Title: NAD-dependent dihydropyrimidine dehydrogenase subunit PreA (preA), Escherichia coli [P25889]

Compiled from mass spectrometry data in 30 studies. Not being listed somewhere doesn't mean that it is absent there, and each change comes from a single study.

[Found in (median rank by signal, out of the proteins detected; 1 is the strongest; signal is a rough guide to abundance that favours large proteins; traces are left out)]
cultured cells (Escherichia coli with Eggerthella lenta): rank 380 of 1300 (1 study)
cultured cells: rank 720 of 2000 (26 studies, middle half 540 to 1200)
cultured cells (Escherichia coli with Escherichia phage hildybeyeler): rank 920 of 2400 (1 study)
biofilm: rank 1100 of 2400 (1 study)

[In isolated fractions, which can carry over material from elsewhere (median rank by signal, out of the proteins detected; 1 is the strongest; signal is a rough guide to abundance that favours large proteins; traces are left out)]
cultured cells, membrane vesicles: rank 430 of 1500 (1 study)
cultured cells, membrane vesicles, gradient fraction 8: rank 540 of 2000 (1 study)

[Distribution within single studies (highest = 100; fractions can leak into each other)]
fractions of cultured cells: membrane vesicles 100, membrane vesicles, gradient fraction 8 99, membrane vesicles, gradient fraction 10 80, membrane vesicles, gradient fraction 11 77, down to membrane vesicles, gradient fraction 3 38

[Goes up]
nitroxoline-resistant mutant M1 vs wild type, in Escherichia coli ATCC 25922 grown to early stationary phase in Mueller-Hinton broth: 5.2-fold (n=4)
lon E240K suppressor vs rnpA49 parent, both at 30 C, in Escherichia coli K-12 MG1655 cultures: 2.5-fold (n=2)
lon E240K suppressor vs rnpA49 parent, both at 40 C, in Escherichia coli K-12 MG1655 cultures: 2.6-fold (n=2)
5x rnpA49 amplification vs rnpA49 parent, both at 40 C, in Escherichia coli K-12 MG1655 cultures: 1.4-fold (n=2)
tusA deletion vs wild type, in Escherichia coli BW25113 cells grown anaerobically in LB with nitrate: 1.9-fold (n=3)

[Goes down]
dnaKJ deletion vs wild type, in Escherichia coli MG1655 cells grown in LB: 2.1-fold (n=2)
2,2'-dipyridyl (iron chelation) vs no chelator, in tusA deletion, in Escherichia coli BW25113 cells grown anaerobically in LB with nitrate: quantified only in ΔtusA (n=3)

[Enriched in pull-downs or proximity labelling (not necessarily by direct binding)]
Resc4 pull-down vs column without bait, in soluble lysate of Escherichia coli on Ni-NTA columns: quantified only in Resc4 bait (n=2)